# IFIT3 Interferon-induced protein with tetratricopeptide repeats 3, Homo sapiens (entries 1 to 279 of 558)

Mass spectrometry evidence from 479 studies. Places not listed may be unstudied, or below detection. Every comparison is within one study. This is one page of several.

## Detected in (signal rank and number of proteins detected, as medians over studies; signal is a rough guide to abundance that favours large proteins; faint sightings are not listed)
• THP-1 cells (Homo sapiens with Mycobacterium marinum)  #42 of 3100 (1 study)
• pericytes (Homo sapiens with Severe acute respiratory syndrome coronavirus 2)  #190 of 6500 (1 study)
• HFF-1 cells (Homo sapiens with Human betaherpesvirus 5)  #200 of 5100 (1 study)
• pericytes (Homo sapiens with Human immunodeficiency virus 1 with Severe acute respiratory syndrome coronavirus 2)  #260 of 6500 (1 study)
• pancreatic ductal adenocarcinoma cells  #120 of 1400 (1 study)
• mammary xenograft tumor (Homo sapiens with Mus musculus)  #310 of 8300 (1 study)
• HFFF-TERT fibroblasts (Homo sapiens with human cytomegalovirus)  #270 of 5800 (1 study)
• NB4 cells  #230 of 3800 (1 study)
• SCaBER cells  #270 of 5400 (1 study)
• skull bone marrow  #260 of 4300 (1 study)
• vertebra bone marrow  #310 of 5400 (1 study)
• HCA2 fibroblasts  #220 of 2000 (1 study)
• pericytes  #410 of 6500 (1 study)
• tumor pericytes  #390 of 5600 (1 study)
• pelvis bone marrow  #390 of 5500 (1 study)
• breast tumor  #340 of 4100 (3 studies, 160 to 2200)
• upper respiratory tract swabs (Homo sapiens with Severe acute respiratory syndrome coronavirus 2)  #180 of 1200 (1 study)
• Panc 10.05 cells  #400 of 5500 (1 study)
• HFFF2 cells (Homo sapiens with Human betaherpesvirus 5)  #500 of 6800 (1 study)
• A549 cells (Homo sapiens with Influenza A virus)  #470 of 5600 (3 studies, 410 to 1000)
• MCF7-TR cells  #350 of 3100 (1 study)
• OKF6/TERT1 cells  #440 of 4100 (1 study)
• PL45 cells  #340 of 2500 (1 study)
• RPMI 8226 cells  #520 of 4900 (1 study)
• SCC13 cells  #500 of 4400 (1 study)
• foreskin fibroblasts  #680 of 7200 (1 study)
• nasal epithelium ALI culture (Homo sapiens with Severe acute respiratory syndrome coronavirus 2)  #530 of 4300 (1 study)
• hCMEC/D3 cells  #610 of 5500 (2 studies, 430 to 780)
• pleura  #670 of 5500 (1 study)
• meibomian gland carcinoma cells  #560 of 3800 (1 study)
• HGEK-16 gingival keratinocytes (Homo sapiens with Aggregatibacter aphrophilus with Aggregatibacter actinomycetemcomitans)  #550 of 3300 (1 study)
• LM3 cells  #720 of 5300 (1 study)
• Huh7 cells (Homo sapiens with Severe acute respiratory syndrome coronavirus 2)  #680 of 4200 (1 study)
• trophectoderm stem cells  #610 of 3000 (1 study)
• HFFF-TERT fibroblasts (Homo sapiens with Human betaherpesvirus 5)  #930 of 7000 (2 studies, 470 to 1400)
• fibroblasts (Homo sapiens with Human betaherpesvirus 5)  #920 of 6900 (1 study)
• fibroblasts (Homo sapiens with human cytomegalovirus)  #920 of 6600 (1 study)
• SW1990 cells  #960 of 7000 (1 study)
• A549 cells (Homo sapiens with Influenza B virus)  #840 of 5300 (1 study)
• BT40 cells  #790 of 4600 (1 study)
• WI-38 cells  #580 of 2500 (1 study)
• pancreatic cancer cell lines  #730 of 3500 (1 study)
• LPS141 cells  #1000 of 6600 (1 study)
• head and neck squamous cell carcinoma tumor  #1200 of 9200 (1 study)
• RD cells  #1100 of 7700 (2 studies)
• Hs 766T cells  #630 of 2400 (2 studies, 360 to 900)
• pelvis  #1000 of 5400 (1 study)
• microglia  #1100 of 7200 (1 study)
• H226 cells  #800 of 3100 (1 study)
• astrocytes (Homo sapiens with Severe acute respiratory syndrome coronavirus 2)  #1100 of 5600 (1 study)
• lymphoblastoid cells  #880 of 3600 (2 studies, 630 to 1100)
• SK-N-SH cells (Homo sapiens with Japanese encephalitis virus)  #890 of 3200 (1 study)
• macrophages  #950 of 3600 (2 studies, 500 to 1400)
• vertebra  #1200 of 5700 (1 study)
• DKFZ-BT40 cells  #1200 of 5600 (1 study)
• HGEK-16 gingival keratinocytes  #890 of 3100 (1 study)
• HaCaT cells (Homo sapiens with Human alphaherpesvirus 1)  #1200 of 5800 (1 study)
• NCI-H2030 cells  #1300 of 6200 (1 study)
• HGEK-16 gingival keratinocytes (Homo sapiens with Aggregatibacter aphrophilus)  #940 of 3300 (1 study)
• nasal secretions  #620 of 1400 (1 study)
• ovarian tumor  #1500 of 7300 (3 studies, 1400 to 2800)
• SK-MEL-2 cells  #1400 of 6600 (1 study)
• tumor interstitial fluid  #840 of 2200 (1 study)
• OCI-Ly1 cells  #1600 of 7900 (1 study)
• HGEK-16 gingival keratinocytes (Homo sapiens with Aggregatibacter actinomycetemcomitans)  #1100 of 3300 (1 study)
• valve interstitial cells  #1600 of 7600 (1 study)
• skin fibroblasts  #1200 of 4100 (5 studies, 600 to 2300)
• THP-1 cells (Homo sapiens with Semliki Forest virus)  #1300 of 4900 (1 study)
• HPDE cells  #970 of 2500 (1 study)
• mesangial cells  #1600 of 6800 (1 study)
• keratinocytes  #1300 of 4200 (2 studies, 730 to 1800)
• iPSC-derived macrophages  #1700 of 7200 (2 studies, 720 to 2600)
• skin-derived mast cells  #1300 of 4100 (1 study)
• N/TERT keratinocytes  #1400 of 4700 (1 study)
• synovial membrane  #1700 of 7000 (1 study)
• astrocytes (Homo sapiens with Human immunodeficiency virus 1 with Severe acute respiratory syndrome coronavirus 2)  #1500 of 5600 (1 study)
• LS1034 cells  #1800 of 7900 (1 study)
• bronchoalveolar lavage fluid  #1400 of 4600 (1 study)
• skull  #1400 of 4200 (2 studies, 1200 to 1600)
• THP-1 cells  #1500 of 4800 (5 studies, 340 to 3000)
• astrocytes  #1600 of 5600 (1 study)
• MDA-MB-231 cells  #1400 of 4100 (32 studies, middle half 1100 to 2000)
• A431/CCKBR cells  #1300 of 3500 (1 study)
• pancreatic tumor  #1600 of 5100 (4 studies, 1400 to 2500)
• HaCaT cells  #1600 of 4900 (6 studies, 480 to 3000)
• HPAC cells  #1500 of 4300 (2 studies, 670 to 2300)
• monocyte-derived mature dendritic cells (Homo sapiens with Human alphaherpesvirus 2)  #1400 of 3900 (1 study)
• A549 cells  #1900 of 7100 (8 studies, middle half 730 to 3700)
• LM2 cells  #2000 of 7400 (1 study)
• spleen  #1300 of 3200 (1 study)
• WM-266-4 cells  #1100 of 2500 (1 study)
• SK-N-SH cells (Homo sapiens with West Nile virus)  #1300 of 3200 (1 study)
• OCI-AML3 cells  #1600 of 4300 (1 study)
• dermal fibroblasts  #1700 of 5000 (7 studies, 1100 to 4300)
• OPM-2 cells  #2200 of 8100 (1 study)
• ocular surface  #980 of 1600 (1 study)
• glioblastoma cells  #2000 of 6400 (5 studies, 860 to 5000)
• DKFZ-BT66 cells  #1900 of 5700 (1 study)
• triple-negative breast cancer cells  #1200 of 2300 (1 study)
• BxPC-3 cells  #1200 of 2400 (1 study)
• LP-1 cells  #2200 of 8100 (1 study)
• ECRF24 cells  #1500 of 3300 (1 study)
• A-498 cells  #1500 of 3300 (1 study)
• osteoblasts  #2200 of 7100 (1 study)
• CHME3 cells  #1600 of 3800 (1 study)
• SK-HEP-1 cells  #1600 of 3600 (1 study)
• SGBS preadipocytes  #1300 of 2600 (1 study)
• HPNE cells  #1900 of 4900 (1 study)
• lung  #2000 of 5300 (6 studies, 870 to 3700)
• MIA PaCa-2 cells  #2100 of 6000 (4 studies, 1700 to 3800)
• monocyte-derived macrophages  #2100 of 5700 (7 studies, 200 to 3500)
• ACHN cells  #1600 of 3400 (1 study)
• MCF7 and T47D cells  #2400 of 7400 (1 study)
• CuFi-5 cells  #1700 of 3700 (1 study)
• A431 cells  #2500 of 7900 (3 studies, 2400 to 2600)
• tear fluid  #1500 of 3100 (4 studies, 1000 to 1700)
• primary hepatocytes  #2000 of 5400 (2 studies, 1400 to 2700)
• cancer-associated fibroblasts  #2300 of 6700 (2 studies, 510 to 4000)
• CD8+ T cells  #1500 of 2900 (1 study)
• JeKo-1 cells  #2100 of 5500 (1 study)
• EBC-1 cells  #2400 of 7100 (1 study)
• monocytes (Homo sapiens with Zika virus)  #1500 of 2800 (1 study)
• pancreatic tumor epithelium  #1600 of 3200 (1 study)
• soleus muscle  #2200 of 5800 (1 study)
• neutrophils  #1800 of 4100 (2 studies, 1600 to 2100)
• meninges  #1600 of 3100 (1 study)
• THP-1 macrophages  #2000 of 4800 (4 studies, 1300 to 3300)
• NCI-H1975 cells  #2100 of 5500 (2 studies, 1500 to 2800)
• HEL cells  #2100 of 5500 (1 study)
• induced regulatory T cells  #1700 of 3500 (1 study)
• HT-29 cells  #2800 of 9400 (2 studies, 2700 to 3000)
• LX-2 cells  #2500 of 7300 (2 studies, 2000 to 3100)
• HMy2.C1R cells  #2600 of 7700 (1 study)
• HPAF-II cells  #1500 of 2700 (3 studies, 1300 to 2300)
• H4 cells  #2100 of 5100 (1 study)
• kidney tubular epithelial cells  #2900 of 9200 (1 study)
• urine  #1400 of 2300 (1 study)
• olfactory bulb  #1700 of 3000 (2 studies, 1200 to 2100)
• bladder cancer cell lines  #2100 of 4900 (1 study)
• Capan-2 cells  #1900 of 3700 (2 studies, 1200 to 2600)
• nasal mucosa  #1900 of 4000 (1 study)
• gingival fibroblasts (Homo sapiens with Human alphaherpesvirus 1)  #2200 of 5200 (1 study)
• iPSC-derived astrocytes (Homo sapiens with JC polyomavirus)  #2700 of 7600 (1 study)
• GSC456 glioblastoma stem cells  #2600 of 7000 (1 study)
• blood neutrophils  #2000 of 4000 (5 studies, 1500 to 2100)
• MUTZ-3 cells  #2000 of 4200 (1 study)
• glioblastoma tumor  #1800 of 3100 (1 study)
• Calu-3 cells (Homo sapiens with Severe acute respiratory syndrome coronavirus 2)  #2700 of 7400 (3 studies, 1600 to 2900)
• liver  #2200 of 5000 (12 studies, middle half 1800 to 3300)
• HFFF2 cells  #2600 of 6700 (1 study)
• 1BR3-hTERT cells  #2800 of 7400 (1 study)
• mature monocyte-derived dendritic cells (Homo sapiens with human herpesvirus 2)  #2000 of 3800 (1 study)
• coronary artery smooth muscle cells  #1900 of 3600 (2 studies, 1700 to 2200)
• monocytes  #1700 of 2900 (2 studies, 1500 to 2000)
• AsPC-1 cells  #2200 of 4600 (2 studies, 1700 to 2700)
• brainstem  #2100 of 4000 (1 study)
• KBM-7 cells  #2900 of 7500 (1 study)
• dental pulp stem cells  #2200 of 4400 (1 study)
• A375 cells  #2600 of 6400 (4 studies, 900 to 5900)
• SU.86.86 cells  #2900 of 7900 (1 study)
• LGG275 astrocytoma cells  #2400 of 5300 (1 study)
• hepatocyte spheroids  #1900 of 3400 (2 studies)
• RD cells (Homo sapiens with Enterovirus A71)  #1700 of 2600 (1 study)
• Kasumi-1 cells  #2100 of 4200 (1 study)
• BJ-5ta cells  #2700 of 6400 (1 study)
• oral squamous cell carcinoma  #2300 of 4600 (1 study)
• BT-549 cells  #2300 of 4800 (3 studies, 2200 to 2400)
• skeletal muscle myotubes  #2000 of 3400 (2 studies, 1600 to 2400)
• MFM223 and MDA-MB-231 cells  #2800 of 6900 (1 study)
• melanoma  #2900 of 7300 (3 studies, 2100 to 3100)
• low-grade serous ovarian carcinoma cell lines  #2600 of 5500 (1 study)
• A2780 cells  #2700 of 6100 (2 studies, 2100 to 3300)
• cerebral cortex  #2600 of 5500 (1 study)
• Caki-2 cells  #2000 of 3300 (1 study)
• Calu-3 cells  #3000 of 7400 (2 studies, 2600 to 3500)
• NALM-6 cells  #3200 of 8100 (1 study)
• breast  #2900 of 6600 (2 studies, 2800 to 3000)
• iPSC-derived astrocytes  #2800 of 6100 (2 studies, 1400 to 4100)
• intracellular in epithelial cells (Pseudomonas aeruginosa with Homo sapiens)  #2300 of 4200 (1 study)
• HFF-1 cells  #3000 of 7200 (2 studies, 2700 to 3300)
• Ewing sarcoma cells  #3000 of 7300 (1 study)
• temporal cortex  #2300 of 4300 (1 study)
• MDA-MB-468 cells  #3300 of 8800 (2 studies, 2000 to 4600)
• brain endothelial cells  #3300 of 8500 (1 study)
• tumor  #2800 of 6200 (1 study)
• MRC-5 cells (Homo sapiens with Simian adenovirus Y25 with Severe acute respiratory syndrome coronavirus 2)  #2800 of 5900 (1 study)
• liver spheroids  #2800 of 5900 (1 study)
• colon mucosa  #2600 of 4900 (1 study)
• prostate cancer cells  #3600 of 9600 (1 study)
• olfactory mucosa  #2100 of 3300 (1 study)
• peripheral blood mononuclear cells  #3000 of 6300 (3 studies, 2900 to 3900)
• hTERT RPE-1 cells  #3300 of 7800 (2 studies, 2600 to 4000)
• skin  #2200 of 3400 (5 studies, 1500 to 3500)
• kidney cortex  #2900 of 6200 (1 study)
• N/TERT-1 keratinocytes  #3100 of 6900 (1 study)
• MCF7 cells  #3100 of 6600 (4 studies, 1200 to 4500)
• SQ20B cells  #2200 of 3200 (1 study)
• giant cell tumor of bone cells  #3200 of 7000 (1 study)
• aortic valve  #2400 of 3800 (1 study)
• Caco-2 cells  #3300 of 7400 (1 study)
• metastatic pancreatic ductal adenocarcinoma tumor  #3300 of 7000 (1 study)
• Tig120 fibroblasts  #2300 of 3500 (1 study)
• synovial fibroblasts  #3100 of 6000 (1 study)
• MOLT-4 cells  #3100 of 6100 (1 study)
• liver sinusoidal endothelial cells  #3300 of 6800 (1 study)
• HL-60 cells  #3100 of 5900 (1 study)
• cholangiocytes  #3500 of 7500 (1 study)
• RPE1 cells  #2900 of 5100 (2 studies, 2700 to 3000)
• Caki-1 cells  #2300 of 3400 (1 study)
• hepatic stellate cells  #3200 of 6400 (1 study)
• mesenchymal stem cells  #3300 of 6900 (2 studies, 1900 to 4800)
• MRC-5 cells  #3100 of 5900 (1 study)
• A549 cells (Homo sapiens with Severe acute respiratory syndrome coronavirus 2)  #3100 of 6000 (2 studies, 3100 to 3200)
• lung tumor  #3300 of 6600 (3 studies, 1500 to 3400)
• GAMG cells  #3400 of 7000 (2 studies, 2700 to 4100)
• ileum  #2400 of 3500 (1 study)
• AGS cells  #3000 of 5300 (3 studies, 2300 to 3600)
• PNT1A cells  #3000 of 5300 (1 study)
• HK-2 cells (Homo sapiens with Severe acute respiratory syndrome coronavirus 2)  #2700 of 4300 (1 study)
• hepatocytes  #2800 of 4500 (3 studies, 2600 to 3500)
• naive T cells  #3100 of 5400 (1 study)
• T24 cells  #3700 of 7700 (2 studies, 2700 to 4700)
• liver metastasis  #3500 of 7000 (1 study)
• PC-3 cells  #3700 of 7500 (5 studies, 1600 to 5500)
• differentiated neural progenitor cells  #3300 of 5900 (1 study)
• prostate cancer organoids  #3600 of 7100 (1 study)
• KG-1a cells  #3300 of 6000 (1 study)
• OECM-1 cells  #3500 of 6700 (1 study)
• CD34+ hematopoietic stem/progenitor cells  #3600 of 7000 (1 study)
• intermediate monocytes  #2800 of 4100 (1 study)
• colon  #3300 of 5800 (2 studies, 2800 to 3800)
• colorectal tumor  #4300 of 10000 (1 study)
• RC-K8 cells  #3800 of 7800 (1 study)
• white matter  #3200 of 5200 (2 studies, 2400 to 3900)
• CD4+CCR6- T cells  #3100 of 5000 (1 study)
• HMC3 cells  #4000 of 8200 (1 study)
• DAOY cells  #3400 of 5900 (2 studies, 3200 to 3600)
• bone marrow mesenchymal stem cells  #3700 of 7100 (1 study)
• SUM159PT cells  #3300 of 5400 (2 studies, 2900 to 3700)
• pancreatic stroma  #3300 of 5300 (1 study)
• prefrontal cortex  #4200 of 8500 (1 study)
• lentoid bodies  #4200 of 8700 (1 study)
• skin tumor  #3600 of 6500 (1 study)
• urinary bladder  #3100 of 4600 (1 study)
• K029A cells  #3700 of 6600 (1 study)
• midbrain organoids  #3600 of 6300 (1 study)
• choroid plexus organoids  #3600 of 6300 (1 study)
• kidney  #3700 of 6400 (1 study)
• MEL202 R625G-DEG cells  #4100 of 7900 (1 study)
• MD55A3 cells  #4100 of 7700 (1 study)
• left atrium  #3400 of 5300 (1 study)
• craniopharyngioma  #3400 of 5300 (1 study)
• PANC-1 cells  #4100 of 7800 (3 studies, 1400 to 4300)
• high-grade glioma  #3200 of 4600 (1 study)
• cortical organoids  #3200 of 4800 (1 study)
• AML cells  #3800 of 6600 (1 study)
• bone marrow plasma cells  #3600 of 5900 (1 study)
• Jurkat cells  #4200 of 8100 (2 studies, 3800 to 4600)
• T47D cells  #3600 of 5800 (2 studies, 3200 to 4000)
• cultured breast cell line  #3900 of 6900 (1 study)
• BT-474 cells  #3300 of 4800 (1 study)
• right atrium  #3500 of 5300 (1 study)
• exocrine pancreas parenchyma  #3700 of 5900 (1 study)
• WM239A cells  #4000 of 7200 (1 study)
• memory T cells  #3600 of 5500 (1 study)
• jejunal mucosa  #3900 of 6400 (1 study)
• brain  #3700 of 5700 (2 studies, 3000 to 4400)
• HUVEC  #3900 of 6300 (2 studies, 3600 to 4100)
• U251 cells  #3600 of 5400 (1 study)
• HCT116 cells  #4600 of 9000 (2 studies, 2000 to 7300)
• NCI-H292 cells  #3800 of 6000 (1 study)
• left ventricle  #3900 of 6200 (3 studies, 3500 to 4200)
• exocrine pancreas  #4100 of 6700 (1 study)
• retinal pigment epithelium  #4200 of 7100 (1 study)
• pancreas  #4000 of 6200 (1 study)
• jejunal enterocytes  #4000 of 6200 (1 study)
• SET-2 cells  #3900 of 5900 (1 study)
• Ewing sarcoma xenograft tumors (Homo sapiens with Mus musculus)  #3800 of 5600 (1 study)
• cultured adipocytes  #4000 of 6000 (1 study)